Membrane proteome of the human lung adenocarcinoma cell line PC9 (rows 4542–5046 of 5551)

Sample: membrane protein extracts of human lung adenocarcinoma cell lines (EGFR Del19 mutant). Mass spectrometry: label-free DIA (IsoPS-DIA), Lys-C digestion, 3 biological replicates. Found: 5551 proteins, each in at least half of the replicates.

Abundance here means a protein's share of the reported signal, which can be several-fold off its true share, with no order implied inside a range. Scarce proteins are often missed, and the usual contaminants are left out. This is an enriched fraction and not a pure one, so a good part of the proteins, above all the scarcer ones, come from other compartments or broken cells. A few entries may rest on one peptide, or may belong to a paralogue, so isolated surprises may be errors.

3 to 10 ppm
Gene	Known location
AASDHPPT	cytoplasm and cytosol
AASS	mitochondrion
ABCA3	endosome and multivesicular body membrane
ABCD2	peroxisome
ABT1	nucleus and nucleolus
ACP3	secreted and cell membrane
ADAM8	membrane
ADCY6	cell membrane and cell projection
ADPRS	nucleus and cytoplasm
AGO3/AGO4/AGO2/…	cytoplasm and p-body
AKAP8	nucleus and nucleolus
AKAP8L	nucleus and pml body
AKAP9	Golgi and cytoplasm
ALDH1L2	mitochondrion
ALG13	endoplasmic reticulum
AMACR	peroxisome and mitochondrion
ANAPC1	
ANAPC10	
ANAPC5	nucleus and cytoplasm
ANP32E	cytoplasm and nucleus
AP1S3	Golgi and cytoplasmic vesicle membrane
APOE	secreted and extracellular space
APOO	mitochondrion and secreted
ARFGEF1	cytoplasm and perinuclear region
ARFGEF3	cytoplasm and cytoplasmic vesicle
ARHGAP17	membrane and cytoplasm
ARHGAP32	postsynaptic density and cell projection
ARHGEF10	
ARHGEF5	cytoplasm and nucleus
ARID2	nucleus
ARL6IP4	nucleus and nucleolus
ARMH3	Golgi and cytoplasm
ARPC1A	cytoplasm and cytoskeleton
ASCC1	nucleus
ASL	
ATG7	cytoplasm and preautophagosomal structure
ATP13A2	lysosome and late endosome membrane
ATP2A3	nucleus and endoplasmic reticulum
ATP6V1F	cytoplasmic vesicle and secretory vesicle
ATRIP	nucleus
AUH	mitochondrion
AVL9	recycling endosome and membrane
B3GALT5	Golgi
BACE1	cell membrane and Golgi
BCKDHA	mitochondrion
BCR	postsynaptic density and cell projection
BECN1	cytoplasm and Golgi
BEND3	nucleus and nucleolus
BICD2	Golgi and cytoplasm
BIRC6	Golgi and endosome
BLOC1S1	mitochondrion and cytoplasm
BOP1	nucleus and nucleolus
BRD4	nucleus and chromosome
BTN3A3	cell membrane
BYSL	cytoplasm and nucleus
C1orf198	cytoplasm
C1orf226	
C1S	secreted and cell surface
CAMK2D	cell membrane and sarcolemma
CAPG	nucleus and cytoplasm
CAPN7	nucleus
CARHSP1	cytoplasm and p-body
CBR1	cytoplasm
CDC123	cytoplasm
CDC16	cytoplasm and cytoskeleton
CDCA3	cytoplasm and cytosol
CDH6	cell membrane
CDK12	nucleus
CDV3	cytoplasm
CDYL	nucleus and chromosome
CENPB	nucleus and chromosome
CERCAM	endoplasmic reticulum
CHD1	nucleus and cytoplasm
CILK1	nucleus and cytoplasm
CLC	cytoplasm and cytosol
CLMP	cell junction and tight junction
CLN5	lysosome and membrane
CLTA	cytoplasmic vesicle membrane and membrane
CNOT4	cytoplasm and nucleus
COA6	mitochondrion
COL6A2	secreted and extracellular space
COX6B1	mitochondrion
CPNE1	nucleus and cytoplasm
CPSF1	nucleus and nucleoplasm
CPSF2	nucleus
CROT	peroxisome
CRTC2	cytoplasm and nucleus
CSK	cytoplasm and cell membrane
CSRP1	nucleus
CT45A10/CT45A8/CT45A9/…	nucleus
CTSL3P	
CTSS	lysosome and secreted
CWC25	nucleus
CYP2S1	endoplasmic reticulum and microsome membrane
CYP2U1	endoplasmic reticulum and microsome membrane
CYP4F12	endoplasmic reticulum and microsome membrane
D2HGDH	mitochondrion
DCTN3	cytoplasm and cytoskeleton
DCUN1D5	nucleus and cytoplasm
DDX19B	cytoplasm and nucleus
DDX60L	
DENND2B	cytoplasm and cell cortex
DENND3	cytoplasm
DGKA	cytoplasm and cytosol
DGLUCY	mitochondrion
DHTKD1	mitochondrion
DHX16	nucleus and nucleoplasm
DHX8	nucleus
DIDO1	cytoplasm and nucleus
DMAC2	mitochondrion
DNAJB2	cytoplasm and nucleus
DNAJC2	nucleus and cytoplasm
DNAJC21	cytoplasm and nucleus
DNAJC7	cytoplasm and nucleus
DNPEP	cytoplasm
DPP3	cytoplasm and cytosol
DPP9	cytoplasm and cytosol
DPY19L3	endoplasmic reticulum
DSEL	membrane
DYNLT1	Golgi and cytoplasm
EHD2	cell membrane and membrane
EIF2B4	cytoplasm and cytosol
EIF2D	cytoplasm
EIF4G3	
ELMO1	cytoplasm and cell membrane
EMC9	endoplasmic reticulum
EML2	cytoplasm and cytoskeleton
EML4	cytoplasm and cytoskeleton
ENTPD3	cell membrane
EPB41L4A	cytoplasm and cytoskeleton
EPS8L2	cytoplasm and cell projection
ERCC4	nucleus and chromosome
ERCC6L	chromosome and centromere
EXOSC1	nucleus and nucleolus
EXOSC9	cytoplasm and nucleus
EXPH5	
FAAH2	membrane and lipid droplet
FAM120C	
FAM136A	
FAP	cell surface and cell membrane
FASTKD1	mitochondrion
FBXL20	cytoplasm
FBXO11	nucleus and chromosome
FBXO2	cytoplasm and microsome membrane
FBXW11	cytoplasm and nucleus
FLRT3	cell membrane and presynaptic cell membrane
FNTB	
FOXRED2	endoplasmic reticulum
FUT9	Golgi
GABARAP	cytoplasmic vesicle and autophagosome membrane
GABPA	nucleus
GCC2	cytoplasm and Golgi
GCNT3	Golgi
GDPD1	cytoplasm and membrane
GFUS	
GGA1	Golgi and endosome membrane
GGCT	
GIT1	cytoplasm and synapse
GIT2	
GJA1	cell membrane and cell junction
GLDC	mitochondrion
GLO1	
GLRX5	mitochondrion
GMCL1	nucleus
GMPPB	cytoplasm
GNA14	
GNE	cytoplasm and cytosol
GNPDA1	cytoplasm
GOLGA7B	cell membrane and Golgi
GTF2E2	nucleus
GTF2H3	nucleus
GTF3C2	nucleus
GUCD1	
GYG1	cytoplasm and nucleus
H1-3	nucleus and chromosome
HDGFL2	nucleus and cytoplasm
HEATR5B	cytoplasm and perinuclear region
HECTD1	
HINT1	cytoplasm and nucleus
HMGB2	nucleus and chromosome
HPS5	cytoplasm and cytosol
HTRA1	cell membrane and secreted
HTT	cytoplasm and nucleus
IFIT5	cell projection and ruffle membrane
IGSF9	cell membrane and synapse
IL17RD	Golgi and cell membrane
IL1R1	membrane and cell membrane
IMPDH1	cytoplasm and nucleus
INTS13	nucleus and cytoplasm
INTS15	nucleus and chromosome
INTS9	nucleus and cytoplasm
IPO4	cytoplasm and nucleus
IQSEC2	cytoplasm
IRF2BPL	nucleus
ISOC1	
ITGA9	membrane
IWS1	nucleus
JAG1	membrane and cell membrane
JRKL	nucleus
KCTD14	
KIAA1549	membrane and cell projection
KIF13B	cytoplasm and cytoskeleton
KIF16B	cytoplasm and cytoskeleton
KIF1B	cytoplasm and cytoskeleton
KIFC3	cell junction and adherens junction
KIT	cell membrane and cytoplasm
KNSTRN	nucleus and chromosome
KPNA1	cytoplasm and nucleus
KPNA6	
KYAT3	
L3HYPDH	
LACTB2	mitochondrion
LARGE1	Golgi
LIPG	secreted
LMBRD1	endoplasmic reticulum and lysosome
LPP	nucleus and cytoplasm
LRRC4B	membrane and presynaptic cell membrane
LTBP1	secreted and extracellular space
LUC7L3	nucleus
LYST	cytoplasm
MANBAL	membrane
MANEAL	Golgi
MANSC1	membrane
MAP7	cytoplasm and perinuclear region
MAPK14	cytoplasm and nucleus
MAPK9	cytoplasm and nucleus
MARCHF8	Golgi and endoplasmic reticulum
MBD3	nucleus and chromosome
MBD4	nucleus
MCL1	membrane and cytoplasm
MCTS1	cytoplasm
MDC1	nucleus and chromosome
ME3	mitochondrion
MED27	nucleus
METTL2B/METTL2A	cytoplasm
MFGE8	membrane and secreted
MILR1	cell membrane
MORF4L2	nucleus
MPP1	cell membrane and cell projection
MPP7	membrane and lateral cell membrane
MRPL34	mitochondrion
MRPS6	mitochondrion
MT-ND1	mitochondrion
MTERF4	mitochondrion
MTFP1	mitochondrion
MTMR12	cytoplasm and sarcoplasmic reticulum
MUC4	cell membrane and secreted
MVK	cytoplasm and peroxisome
MYO5B	cytoplasm
NAA20	cytoplasm and nucleus
NAA35	cytoplasm
NAA40	cytoplasm and nucleus
NACA2	cytoplasm and nucleus
NCAM1	cell membrane and secreted
NCAM2	cell membrane
NCDN	cytoplasm and cytosol
NCOR1	nucleus
NDUFA13	mitochondrion and nucleus
NDUFC1	mitochondrion
NELFA	nucleus
NEPRO	nucleus and nucleolus
NES	
NFATC2IP	nucleus and cytoplasm
NFIC/NFIA	nucleus
NFKB1	cytoplasm and nucleus
NFKB2	nucleus and cytoplasm
NFU1	mitochondrion and cytoplasm
NIPA1	cell membrane and early endosome
NIPBL	nucleus and chromosome
NMD3	cytoplasm and nucleus
NME6	
NMI	cytoplasm and nucleus
NOB1	nucleus
NOP9	
NT5DC3	
NTHL1	nucleus and mitochondrion
NUTF2	cytoplasm and cytosol
NXN	cytoplasm and cytosol
OAF	
OAS2	cytoplasm and perinuclear region
ORAI2	cell membrane
OSBPL1A	late endosome
OSBPL5	endoplasmic reticulum
P3H4	endoplasmic reticulum
PABPN1	nucleus and cytoplasm
PAPOLA	cytoplasm and nucleus
PAPSS1	
PCDHB12	cell membrane
PCF11	nucleus
PCGF1	nucleus
PECR	peroxisome
PEG10	extracellular vesicle membrane and cytoplasm
PEX10	peroxisome
PFDN1	
PFDN6	
PFKFB2	
PGAM2/PGAM1	
PGLS	cytoplasm
PGM2	cytoplasm and cytosol
PGM3	
PHACTR4	cytoplasm and cell projection
PHF14	nucleus and chromosome
PHF3	
PHIP	nucleus
PHYH	peroxisome
PITPNA	cytoplasm and nucleus
PLCB4	cell membrane
PLCD1	
PLCXD1	cytoplasm
PLEKHA7	cell junction and adherens junction
PLEKHG3	cytoplasm and cytoskeleton
PLEKHO2	
PLIN2	membrane and lipid droplet
PLIN3	lipid droplet and endosome membrane
PNKP	nucleus and chromosome
POGLUT1	endoplasmic reticulum
POLR3B	nucleus and cytoplasm
PPFIBP2	
PPIH	nucleus and cytoplasm
PPP1R15B	
PPP2R2A	
PPP4R3B	cytoplasm and cytoskeleton
PPP5C	nucleus and cytoplasm
PPP6R1	cytoplasm
PRAME	nucleus and chromosome
PRELID1	mitochondrion
PREP	cytoplasm
PRIM2	
PRKRA	cytoplasm and perinuclear region
PRRC1	Golgi and cytoplasm
PRXL2C	
PSEN2	endoplasmic reticulum and Golgi
PSMB8	cytoplasm and nucleus
PTBP3	
PTGIS	endoplasmic reticulum
PTPA	cytoplasm and nucleus
PTPN12	cytoplasm and cell junction
PTPRM	cell membrane
PUS7	nucleus
PUSL1	
PWP1	nucleus and nucleolus
PXMP2	peroxisome
RABGGTA	
RAD17	nucleus and chromosome
RAD23A	nucleus
RAE1	cytoplasm and nucleus
RAPGEF1	early endosome
RAPH1	cell membrane and cell projection
RASAL1	
RB1	nucleus and cytoplasm
RBBP6	nucleus and nucleolus
RBM19	nucleus and nucleolus
RCC1	nucleus and chromosome
RCN2	endoplasmic reticulum
RELCH	recycling endosome and Golgi
RELT	cell membrane and cytoplasm
RGS17	membrane and synapse
RGS9	membrane
RHBDF2	endoplasmic reticulum and cell membrane
RING1/RNF2	nucleus
RIOX2	nucleus and nucleolus
RNF167	lysosome and endosome membrane
ROCK1	cytoplasm and cytoskeleton
RPL36AL	cytoplasm
SAMHD1	nucleus and chromosome
SARG	cytoplasm
SARS2	mitochondrion
SASS6	cytoplasm and cytoskeleton
SBF1	cytoplasm and perinuclear region
SCIN	cytoplasm and cytoskeleton
SDK2	cell membrane and synapse
SEC14L1	cytoplasm and Golgi
SEC24D	cytoplasmic vesicle and copii-coated vesicle membrane
SEH1L	chromosome and centromere
SELENOF	endoplasmic reticulum
SELENOH	
SEPTIN6	cytoplasm and cytoskeleton
SERAC1	mitochondrion and endoplasmic reticulum
SF3B4	nucleus
SFSWAP	nucleus
SFTPB	secreted and extracellular space
SGSM3	cytoplasm
SH2D4A	cytoplasm
SH3GLB1	cytoplasm and Golgi
SH3KBP1	cytoplasm and cytoskeleton
SHCBP1	midbody and cytoplasm
SHISA9	cell projection and dendritic spine membrane
SIK3	cytoplasm
SLC19A3	membrane
SLC25A23	mitochondrion
SLC25A35	mitochondrion
SLC26A11	cell membrane and lysosome
SLC35G1	cell membrane and endoplasmic reticulum
SLC36A4	lysosome
SLC37A1	endoplasmic reticulum
SLC66A2	membrane
SLC6A14	membrane and apical cell membrane
SLC8B1	mitochondrion
SMARCAD1	nucleus and chromosome
SMARCC2	nucleus
SMG6	nucleus and nucleolus
SMIM12	membrane
SMPD2	cell membrane
SNF8	cytoplasm and endosome membrane
SNRPC	nucleus
SNX18	endomembrane system and endosome membrane
SORL1	Golgi and endosome membrane
SPARC	secreted and extracellular space
SPATS2	cytoplasm
SREK1	nucleus
SRFBP1	cytoplasm and perinuclear region
SRGAP1	
SRI	cytoplasm and sarcoplasmic reticulum membrane
STAMBP	nucleus and membrane
STK38	nucleus and cytoplasm
STOML1	membrane and late endosome membrane
STRN3	cytoplasm and membrane
STXBP5	cytoplasm and cell membrane
STXBP6	cytoplasm and membrane
SUPT6H	nucleus
SUSD1	membrane
SYK	cell membrane and cytoplasm
SYT7	cell membrane and presynaptic cell membrane
TAF1/TAF1L	nucleus
TAF2	nucleus
TBCD	cell junction and tight junction
TBCE	cytoplasm and cytoskeleton
TC2N	nucleus
TCF25	nucleus and cytoplasm
TDRD7	cytoplasm
TENM4	cell membrane and cell projection
TFCP2/TFCP2L1	nucleus
TGFB1	secreted and extracellular space
THADA	
THEM4	cell membrane and cell projection
THYN1	nucleus
TIA1	nucleus and cytoplasm
TIMELESS	nucleus and chromosome
TIMM17A	mitochondrion
TIMP3	secreted and extracellular space
TJP3	cell membrane and cell junction
TLR1	cell membrane and cytoplasmic vesicle
TMA16	nucleus
TMEM129	endoplasmic reticulum
TMEM14A	mitochondrion and endoplasmic reticulum
TMEM184B	membrane
TMEM267	membrane
TMEM40	membrane
TMEM45B	endosome membrane and lysosome
TMSB4X	cytoplasm and cytoskeleton
TMUB1	membrane and postsynaptic cell membrane
TNFRSF1A	cell membrane and Golgi
TNIK	nucleus and cytoplasm
TNK1	cytoplasm and membrane
TNK2	cell membrane and nucleus
TOM1	cytoplasm and endosome membrane
TP53BP1	nucleus and chromosome
TP53RK	cytoplasm and nucleus
TPST2	Golgi
TRAPPC6B	Golgi and endoplasmic reticulum
TRIM26	cytoplasm and nucleus
TRMT1L	nucleus and nucleolus
TRPV4	cell membrane and apical cell membrane
TTF1	nucleus and nucleolus
TTI1	cytoplasm
UBE2Q1/UBE2Q2	nucleus and cell projection
UBE2Z	cytoplasm and nucleus
UBFD1	
UBR5	nucleus and cytoplasm
UQCC4	mitochondrion
URB2	nucleus and nucleolus
USP29	cytoplasm and perinuclear region
USP34	
USP47	cytoplasm
UST	Golgi
UTP15	nucleus and nucleolus
UTP23	nucleus and nucleolus
UTP25	nucleus and nucleolus
UTP6	nucleus and nucleolus
VAV2	
VCAN	secreted and extracellular space
VCPIP1	nucleus and cytoplasm
VPS26B	cytoplasm and membrane
VPS26C	endosome
VPS33B	late endosome membrane and lysosome
VPS8	early endosome
WBP2	cytoplasm and nucleus
WDR12	nucleus and nucleolus
WDR18	nucleus and nucleolus
WDR46	nucleus and nucleolus
WDR48	nucleus and cytoplasm
WDR5	nucleus
WDR59	lysosome
WDR82	nucleus and chromosome
XPNPEP1	cytoplasm and cytosol
ZC3H11A	nucleus
ZC3H15	cytoplasm and nucleus
ZFYVE16	cytoplasm and early endosome membrane
ZFYVE26	cytoplasm and cytoskeleton
ZMYND8	nucleus and chromosome
ZNF185	cytoplasm and cytoskeleton
ZNF512	nucleus
ZNF598	cytoplasm and cytosol
ZNF609	nucleus
ZNFX1	mitochondrion and cytoplasm